# Proteome of Pseudomonas aeruginosa cells 20 minutes after infection with phage WCHPA-P1 (1 to 343 of 3431)

Pseudomonas aeruginosa was grown in LB broth to late exponential phase and infected with the lytic bacteriophage WCHPA-P1 at a multiplicity of infection of 1. The cells were harvested 20 minutes later, an early stage of the phage replication cycle. Soluble proteins from the lysed cells were then measured by label-free data-independent mass spectrometry against the PAO1 reference proteome.

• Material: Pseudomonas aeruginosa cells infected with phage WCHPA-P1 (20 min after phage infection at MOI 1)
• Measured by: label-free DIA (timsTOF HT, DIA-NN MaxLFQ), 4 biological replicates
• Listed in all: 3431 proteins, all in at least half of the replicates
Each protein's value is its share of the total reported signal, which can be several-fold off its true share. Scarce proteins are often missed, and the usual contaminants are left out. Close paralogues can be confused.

Chaperonin GroEL (groEL): 1.5%; Elongation factor Tu (tufA): 1.2%; Large ribosomal subunit protein uL5 (rplE): 1.1%; ATP synthase subunit alpha (atpA): 0.96%; Small ribosomal subunit protein uS2 (rpsB): 0.87%; Nucleoside diphosphate kinase (ndk): 0.74%; Small ribosomal subunit protein uS10 (rpsJ): 0.73%; Large ribosomal subunit protein uL22 (rplV): 0.73%; DNA-binding protein HU-beta (hupB): 0.67%; Small ribosomal subunit protein uS17 (rpsQ): 0.66%.
Elongation factor G 1 (fusA): 0.63%; Large ribosomal subunit protein uL24 (rplX): 0.62%; Elongation factor Ts (tsf): 0.59%; Small ribosomal subunit protein uS7 (rpsG): 0.57%; Large ribosomal subunit protein uL10 (rplJ): 0.57%; Dihydrolipoyl dehydrogenase (lpdG): 0.57%; Small ribosomal subunit protein bS1 (rpsA): 0.56%; Pyruvate dehydrogenase E1 component (aceE): 0.56%; Large ribosomal subunit protein uL1 (rplA): 0.55%; Succinate--CoA ligase [ADP-forming] subunit beta (sucC): 0.53%.
5-aminovalerate aminotransferase DavT (davT): 0.53%; Transcription termination/antitermination protein NusG (nusG): 0.51%; Succinate dehydrogenase flavoprotein subunit (sdhA): 0.49%; DNA-directed RNA polymerase subunit beta (rpoB): 0.48%; Large ribosomal subunit protein bL25 (rplY): 0.47%; Isocitrate dehydrogenase (icd): 0.47%; 3-oxoacyl-[acyl-carrier-protein] reductase FabG (fabG): 0.47%; Multidrug resistance protein MexB (mexB): 0.43%; Multidrug resistance protein MexA (mexA): 0.43%; Phosphoenolpyruvate carboxykinase (ATP) (pckA): 0.42%.
Large ribosomal subunit protein bL21 (rplU): 0.42%; Large ribosomal subunit protein bL17 (rplQ): 0.41%; Isocitrate dehydrogenase (idh): 0.4%; Trigger factor (tig): 0.4%; Large ribosomal subunit protein uL3 (rplC): 0.38%; Aspartate--tRNA(Asp/Asn) ligase (aspS): 0.38%; Ribonucleoside-diphosphate reductase (nrdA): 0.37%; ATP synthase gamma chain (atpG): 0.37%; Large ribosomal subunit protein bL28 (rpmB): 0.37%; Delta-aminolevulinic acid dehydratase (hemB): 0.35%.
Large ribosomal subunit protein bL19 (rplS): 0.34%; 3-hydroxydecanoyl-[acyl-carrier-protein] dehydratase (fabA): 0.32%; Glycerol-3-phosphate dehydrogenase (glpD): 0.32%; Small ribosomal subunit protein bS16 (rpsP): 0.32%; Proline--tRNA ligase (proS): 0.31%; Pyruvate kinase (pykA): 0.31%; ATP-dependent Clp protease ATP-binding subunit ClpX (clpX): 0.3%; Transketolase (tktA): 0.3%; Polyribonucleotide nucleotidyltransferase (pnp): 0.3%; Carbamoyl phosphate synthase large chain (carB): 0.29%.
serine-type D-Ala-D-Ala carboxypeptidase (dacC): 0.29%; DNA-directed RNA polymerase subunit beta' (rpoC): 0.29%; Small ribosomal subunit protein uS5 (rpsE): 0.29%; Large ribosomal subunit protein uL6 (rplF): 0.28%; Succinate dehydrogenase cytochrome b556 subunit (sdhC): 0.28%; Inosine-5'-monophosphate dehydrogenase (guaB): 0.28%; Aminoglycoside phosphotransferase domain-containing protein (PA4701): 0.27%; Glyceraldehyde-3-phosphate dehydrogenase (PA3001): 0.27%; ATP-dependent protease ATPase subunit HslU (hslU): 0.27%; Transcription termination factor Rho (rho): 0.26%.
Large ribosomal subunit protein uL15 (rplO): 0.26%; Cytochrome c oxidase, cbb3-type, CcoO subunit (ccoO1): 0.26%; Phosphoenolpyruvate synthase (ppsA): 0.26%; Small ribosomal subunit protein uS8 (rpsH): 0.26%; Adenylosuccinate lyase (purB): 0.26%; Large ribosomal subunit protein uL14 (rplN): 0.26%; Glycine zipper domain-containing protein (PA0070): 0.25%; Small-conductance mechanosensitive channel (PA4394): 0.25%; Adenylosuccinate synthetase (purA): 0.25%; Large ribosomal subunit protein uL18 (rplR): 0.25%.
Serine hydroxymethyltransferase 3 (glyA3): 0.25%; Arginine deiminase (arcA): 0.25%; Probable DNA binding protein (PA3940): 0.25%; Small ribosomal subunit protein bS18 (rpsR): 0.24%; Nitrite reductase (nirS): 0.24%; Nus factor SuhB (suhB): 0.24%; Aspartokinase (lysC): 0.24%; D-3-phosphoglycerate dehydrogenase (serA): 0.24%; Succinate--CoA ligase [ADP-forming] subunit alpha (sucD): 0.23%; Ribonucleoside-diphosphate reductase subunit beta (nrdB): 0.23%.
Ornithine carbamoyltransferase, catabolic (arcB): 0.23%; Adenosylhomocysteinase (ahcY): 0.23%; UspA domain-containing protein (PA3309): 0.23%; Large ribosomal subunit protein uL11 (rplK): 0.23%; Citrate synthase (gltA): 0.23%; Cbb3-type cytochrome c oxidase subunit (ccoP2): 0.22%; Electron transfer flavoprotein subunit beta (etfB): 0.22%; GMP synthase [glutamine-hydrolyzing] (guaA): 0.22%; Septum site-determining protein MinD (minD): 0.22%; S-adenosylmethionine synthase (metK): 0.22%.
Single-stranded DNA-binding protein (ssb): 0.22%; nitrate reductase (quinone) (narG): 0.22%; Large ribosomal subunit protein bL27 (rpmA): 0.22%; Aspartate aminotransferase (aspC): 0.22%; Copper transport outer membrane porin OprC (oprC): 0.21%; Aconitate hydratase B (acnB): 0.21%; Valine--tRNA ligase (valS): 0.21%; NosF protein (nosF): 0.2%; oxoglutarate dehydrogenase (succinyl-transferring) (sucA): 0.2%; Large ribosomal subunit protein uL2 (rplB): 0.2%.
Probable periplasmic serine endoprotease DegP-like (mucD): 0.2%; Catalase A (katA): 0.2%; Fumarate hydratase class I (PA4333): 0.2%; Nitrous-oxide reductase (nosZ): 0.2%; Cysteine desulfurase IscS (iscS): 0.2%; Malate synthase G (glcB): 0.2%; Cell shape-determining protein MreB (mreB): 0.2%; MvaT DNA-binding domain-containing protein (PA2667): 0.2%; Type IV major pilin protein PilA (pilA): 0.2%; Large ribosomal subunit assembly factor BipA (typA): 0.2%.
Large ribosomal subunit protein uL23 (rplW): 0.19%; Small ribosomal subunit protein uS4 (rpsD): 0.19%; Probable amino acid permease (PA3641): 0.19%; Lysine--tRNA ligase (lysS): 0.19%; Chaperone protein DnaK (dnaK): 0.19%; Large ribosomal subunit protein uL16 (rplP): 0.18%; UDP-3-O-acyl-N-acetylglucosamine deacetylase (lpxC): 0.18%; Transcription termination/antitermination protein NusA (nusA): 0.18%; DNA gyrase subunit A (gyrA): 0.18%; Isocitrate lyase (PA2634): 0.18%.
Glutamine synthetase (glnA): 0.18%; L-arginine-binding protein (aotJ): 0.18%; Energy-dependent translational throttle protein EttA (ettA): 0.18%; Probable malate:quinone oxidoreductase 2 (mqo2): 0.18%; Large ribosomal subunit protein bL32 (rpmF): 0.18%; GDP-polyphosphate phosphotransferase (ppk2): 0.18%; Ribosome-recycling factor (frr): 0.18%; Beta sliding clamp (dnaN): 0.18%; Outer membrane porin F (oprF): 0.18%; Probable tolQ-type transport protein (PA2983): 0.18%.
Rhodanese domain-containing protein (PA5130): 0.17%; RNA polymerase sigma factor RpoD (rpoD): 0.17%; Integration host factor subunit alpha (ihfA): 0.17%; Probable carboxyl-terminal protease (PA5134): 0.17%; ATP synthase subunit beta (atpD): 0.17%; Tol-Pal system protein TolQ (tolQ): 0.17%; S1 motif domain-containing protein (PA5201): 0.17%; ATP-dependent zinc metalloprotease FtsH (ftsH): 0.17%; Elongation factor P (efp): 0.17%; NADH-quinone oxidoreductase subunit C/D (nuoC): 0.17%.
Small ribosomal subunit protein uS14 (rpsN): 0.16%; Small ribosomal subunit protein uS19 (rpsS): 0.16%; DNA-directed RNA polymerase subunit alpha (rpoA): 0.16%; Sec translocon accessory complex subunit YajC (PA3822): 0.16%; Protein HflC (hflC): 0.16%; NADH-quinone oxidoreductase subunit G (nuoG): 0.16%; NAD-specific glutamate dehydrogenase (gdhB): 0.16%; Branched-chain-amino-acid aminotransferase (ilvE): 0.16%; Arginine--tRNA ligase (argS): 0.16%; Protein RecA (recA): 0.16%.
Methyl-accepting chemotaxis protein Aer (aer): 0.16%; Glycine dehydrogenase (decarboxylating) 1 (gcvP1): 0.15%; 4-hydroxy-tetrahydrodipicolinate reductase (dapB): 0.15%; Beta-ketoacyl-[acyl-carrier-protein] synthase FabY (fabY): 0.15%; Outer membrane protein assembly factor BamB (bamB): 0.15%; ATP synthase subunit b (atpF): 0.15%; Cytochrome b (PA4430): 0.15%; Major outer membrane lipoprotein (oprI): 0.15%; Large ribosomal subunit protein bL31 (rpmE): 0.15%; D-amino acid dehydrogenase 1 (dadA1): 0.15%.
Probable malate:quinone oxidoreductase 1 (mqo1): 0.15%; Small ribosomal subunit protein uS13 (rpsM): 0.14%; Alanine--tRNA ligase (alaS): 0.14%; Small ribosomal subunit protein bS21 (rpsU): 0.14%; Biotin carboxylase (accC): 0.14%; Translation initiation factor IF-3 (infC): 0.14%; Chaperone protein HtpG (htpG): 0.14%; Catabolite repression control protein (crc): 0.14%; Dihydroxy-acid dehydratase (ilvD): 0.14%; Dihydrolipoyllysine-residue acetyltransferase component of pyruvate dehydrogenase complex (aceF): 0.14%.
Putrescine-binding periplasmic protein SpuD (spuD): 0.14%; Leucine--tRNA ligase (leuS): 0.14%; LPS-assembly lipoprotein LptE (lptE): 0.14%; Dihydrolipoyllysine-residue succinyltransferase component of 2-oxoglutarate dehydrogenase complex (sucB): 0.14%; Glycine zipper 2TM domain-containing protein (PA1053): 0.14%; Inactive transglutaminase fused to 7 transmembrane helices (PA1767): 0.14%; Vitamin B12-dependent ribonucleotide reductase (nrdJa): 0.14%; Large ribosomal subunit protein uL29 (rpmC): 0.14%; Putrescine--pyruvate aminotransferase (spuC): 0.14%; LPS-assembly protein LptD (lptD): 0.13%.
Soluble pyridine nucleotide transhydrogenase (sthA): 0.13%; DUF2333 family protein (PA4842): 0.13%; Probable cold-shock protein (PA0456): 0.13%; Glucans biosynthesis protein G (opgG): 0.13%; Chaperone protein DnaJ (dnaJ): 0.13%; Ketol-acid reductoisomerase (NADP(+)) (ilvC): 0.13%; RNA polymerase-associated protein RapA (rapA): 0.13%; Small ribosomal subunit protein uS9 (rpsI): 0.13%; Enoyl-[acyl-carrier-protein] reductase [NADH] (fabV): 0.13%; Chaperone protein ClpB (clpB): 0.13%.
Methionine--tRNA ligase (metG): 0.13%; Acetyl-coenzyme A carboxylase carboxyl transferase subunit beta (accD): 0.13%; 3-oxoacyl-[acyl-carrier-protein] synthase 1 (fabB): 0.13%; Threonine--tRNA ligase (thrS): 0.13%; Cell division protein ZipA (zipA): 0.13%; UDP-N-acetylmuramate--L-alanine ligase (murC): 0.13%; Sulfite reductase (cysI): 0.12%; Probable peroxidase (PA3529): 0.12%; Probable acyl-CoA dehydrogenase (PA4199): 0.12%; Outer membrane protein OprM (oprM): 0.12%.
Aminopeptidase N (pepN): 0.12%; Large ribosomal subunit protein uL13 (rplM): 0.12%; Protein translocase subunit SecA (secA): 0.12%; Aspartate carbamoyltransferase catalytic subunit (pyrB): 0.12%; Alkyl hydroperoxide reductase C (ahpC): 0.12%; Membrane fusion protein biotin-lipoyl like domain-containing protein (PA5232): 0.12%; Tol-Pal system protein TolB (tolB): 0.12%; Methyl-accepting chemotaxis protein CtpM (ctpM): 0.12%; Oxygen-independent coproporphyrinogen III oxidase (hemN): 0.12%; Periplasmic tail-specific protease (prc): 0.12%.
Biosynthetic arginine decarboxylase (speA): 0.11%; Outer membrane protein assembly factor BamA (opr86): 0.11%; Argininosuccinate lyase (argH): 0.11%; Phosphomannomutase/phosphoglucomutase (algC): 0.11%; DUF2059 domain-containing protein (PA0856): 0.11%; Transmembrane protein (PA4317): 0.11%; Amidophosphoribosyltransferase (purF): 0.11%; Beta-ketodecanoyl-[acyl-carrier-protein] synthase (PA3286): 0.11%; Bifunctional purine biosynthesis protein PurH (purH): 0.11%; Xylulose 5-phosphate/Fructose 6-phosphate phosphoketolase N-terminal domain-containing protein (PA3613): 0.11%.
Large ribosomal subunit protein bL9 (rplI): 0.11%; Cysteine--tRNA ligase (cysS): 0.11%; Bifunctional protein PutA (putA): 0.11%; NAD/NADP-dependent betaine aldehyde dehydrogenase (betB): 0.11%; FAD-binding PCMH-type domain-containing protein (PA0317): 0.11%; Phosphoglycerate kinase (pgk): 0.11%; Cysteine synthase (cysK): 0.11%; Ribose-phosphate pyrophosphokinase (prs): 0.11%; Small ribosomal subunit protein uS11 (rpsK): 0.11%; DNA gyrase subunit B (gyrB): 0.1%.
Tryptophan--tRNA ligase (trpS): 0.1%; Methyl-accepting chemotaxis protein PctC (pctC): 0.1%; Aconitate hydratase A (acnA): 0.1%; Skp-like protein (PA3647): 0.1%; Signal peptidase I (lepB): 0.1%; Respiratory nitrate reductase beta chain (narH): 0.099%; Protein translocase subunit SecY (secY): 0.099%; Nitric oxide reductase subunit C (norC): 0.098%; Chorismate synthase (aroC): 0.097%; Histidine--tRNA ligase (hisS): 0.097%.
Carbamate kinase (arcC): 0.097%; CTP synthase (pyrG): 0.096%; Probable transglycolase (PA1171): 0.096%; PrkA AAA domain-containing protein (PA0588): 0.096%; Lipoprotein (PA4639): 0.096%; DNA mismatch repair protein MutS (mutS): 0.096%; Bifunctional polymyxin resistance protein ArnA (arnA): 0.095%; UDP-N-acetylmuramoylalanine--D-glutamate ligase (murD): 0.094%; Glutamate--tRNA ligase (gltX): 0.094%; Cbb3-type cytochrome c oxidase subunit (ccoP1): 0.094%.
Probable acyl-CoA dehydrogenase (PA0506): 0.093%; Dehydrogenase (PA0943): 0.093%; 2,3-bisphosphoglycerate-independent phosphoglycerate mutase (gpmI): 0.093%; Glycine--tRNA ligase beta subunit (glyS): 0.093%; Aminopeptidase P (pepP): 0.092%; Fatty acid oxidation complex subunit alpha (fadB): 0.092%; Ferredoxin--NADP reductase (fpr): 0.092%; Probable two-component response regulator (PA2523): 0.091%; cytochrome-c oxidase (ccoN2): 0.091%; Isoleucine--tRNA ligase (ileS): 0.09%.
Flavohemoprotein (hmp): 0.09%; Probable AGCS sodium/alanine/glycine symporter (PA2252): 0.09%; Large ribosomal subunit protein bL12 (rplL): 0.089%; Co-chaperonin GroES (groES): 0.089%; Alanine racemase, catabolic (dadX): 0.089%; Ribonuclease PH (rph): 0.089%; Ubiquinone/menaquinone biosynthesis C-methyltransferase UbiE (ubiE): 0.088%; Glutamyl-tRNA(Gln) amidotransferase subunit A (gatA): 0.088%; Phosphoglucosamine mutase (glmM): 0.087%; S-(hydroxymethyl)glutathione dehydrogenase (adhC): 0.087%.
Na(+)-translocating NADH-quinone reductase subunit A (nqrA): 0.086%; Glycerol-3-phosphate dehydrogenase [NAD(P)+] (gpsA): 0.086%; Polyphosphate kinase (ppk): 0.086%; C4-dicarboxylate ABC transporter substrate-binding protein (PA3848): 0.086%; Argininosuccinate synthase (argG): 0.086%; Periplasmic chaperone PpiD (ppiD): 0.085%; Pantothenate synthetase (panC): 0.085%; Outer membrane protein assembly factor BamD (bamD): 0.084%; Uncharacterized protein PA1579 (PA1579): 0.084%; Large ribosomal subunit protein uL4 (rplD): 0.084%.
ProQ/FinO domain-containing protein (PA2582): 0.083%; Bacteriohemerythrin (PA1673): 0.083%; Glucose dehydrogenase (gcd): 0.083%; Cell division protein ZapE (zapE): 0.083%; Glutarate-semialdehyde dehydrogenase (davD): 0.083%; Long-chain-fatty-acid--CoA ligase (fadD1): 0.083%; Probable cytochrome c1 (PA4429): 0.082%; ATP phosphoribosyltransferase (hisG): 0.082%; Glutamine--fructose-6-phosphate aminotransferase [isomerizing] (glmS): 0.082%; Intermembrane phospholipid transport system permease protein MlaE (PA4455): 0.082%.
Peptidoglycan-associated lipoprotein (pal): 0.082%; O-succinylhomoserine sulfhydrylase (metZ): 0.081%; UspA domain-containing protein (PA4352): 0.081%; Glutamine--tRNA ligase (glnS): 0.081%; UDP-4-amino-4-deoxy-L-arabinose--oxoglutarate aminotransferase (arnB): 0.08%; PhoP/Q and low Mg2+ inducible outer membrane protein H1 (oprH): 0.08%; Transaldolase (tal): 0.08%; Peptide chain release factor 3 (prfC): 0.08%; Ubiquinol-cytochrome c reductase iron-sulfur subunit (PA4431): 0.079%; DNA polymerase I (polA): 0.079%.
Small ribosomal subunit protein uS3 (rpsC): 0.079%; Protein NirF (nirF): 0.078%; Small ribosomal subunit protein bS6 (rpsF): 0.078%; Lipopolysaccharide export system ATP-binding protein LptB (PA4461): 0.078%; Outer membrane protein CzcC (czcC): 0.078%; Flavodoxin/ferredoxin--NADP reductase (PA4615): 0.078%; Protein translocase subunit SecD (secD): 0.077%; UDP-N-acetylglucosamine 1-carboxyvinyltransferase (murA): 0.077%; Probable cystathionine gamma-lyase (PA0400): 0.077%; 1-deoxy-D-xylulose-5-phosphate synthase (dxs): 0.077%.
Oxygen-dependent choline dehydrogenase (betA): 0.077%; MBL fold metallo-hydrolase (PA3614): 0.076%; B-type flagellin (fliC): 0.076%; Protein HflK (hflK): 0.076%; Polyhydroxyalkanoate synthesis protein PhaF (phaF): 0.075%; Fructose-bisphosphate aldolase (fba): 0.075%; Phosphoribosylformylglycinamidine synthase (purL): 0.075%; SPOR domain-containing protein (PA5037): 0.075%; Glutathione synthetase (gshB): 0.074%; uroporphyrinogen-III C-methyltransferase (PA0510): 0.074%.
Probable choline transporter (PA5291): 0.074%; Flotillin family protein (PA3729): 0.074%; Transcriptional regulator CysB (cysB): 0.074%; BON domain-containing protein (PA4426): 0.073%; Phenylalanine--tRNA ligase beta subunit (pheT): 0.073%; Malic enzyme (PA5046): 0.073%; Glutaminase-asparaginase (ansB): 0.073%; Aspartate-semialdehyde dehydrogenase (asd): 0.072%; Bifunctional protein HldE (hldE): 0.072%; cysteine synthase (PA0399): 0.072%.
Lipotoxon F, LptF (lptF): 0.072%; AMP nucleosidase (amn): 0.072%; AAA+ ATPase domain-containing protein (PA2707): 0.071%; oligopeptidase A (prlC): 0.071%; NADH-quinone oxidoreductase subunit F (nuoF): 0.071%; Citrate synthase (prpC): 0.071%; Methyl-accepting chemotaxis protein PctB (pctB): 0.071%; Acetolactate synthase small subunit (ilvH): 0.071%; Arginine/ornithine antiporter (arcD): 0.07%; Probable glyceraldehyde-3-phosphate dehydrogenase (PA2323): 0.07%.
Ferric uptake regulation protein (fur): 0.07%; Probable peptidase (PA5440): 0.07%; Thiosulfate-binding protein (cysP): 0.069%.

The most abundant proteins are the core machinery of a growing bacterium: the chaperonin GroEL, elongation factors Tu, G and Ts, many ribosomal proteins, ATP synthase subunits and central carbon metabolism enzymes such as pyruvate dehydrogenase and TCA cycle enzymes. The MexAB efflux pump components also rank highly, as is common for P. aeruginosa grown to high density in LB.